## CUGBP Elav-like family member 2 (CELF2) in Sus scrofa

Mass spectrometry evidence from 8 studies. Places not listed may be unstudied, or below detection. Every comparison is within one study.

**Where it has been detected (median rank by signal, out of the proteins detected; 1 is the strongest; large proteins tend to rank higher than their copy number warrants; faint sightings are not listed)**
- airway leukocytes: no. 650 of 2400 (1 study)
- lung: no. 1300 of 4200 (2 studies, 1200 to 1400)
- lung lower lobe: no. 1300 of 3200 (1 study)
- cerebral cortex: no. 1500 of 4600 (1 study)
- lung upper lobe: no. 1200 of 2900 (1 study)
- lung: no. 1500 of 4600 (1 study)
- caudate nucleus: no. 2200 of 5100 (1 study)
- pancreas: no. 3100 of 6000 (1 study)
- pancreatic ductal organoids: no. 3700 of 8300 (1 study)
- pituitary gland: no. 3600 of 6400 (1 study)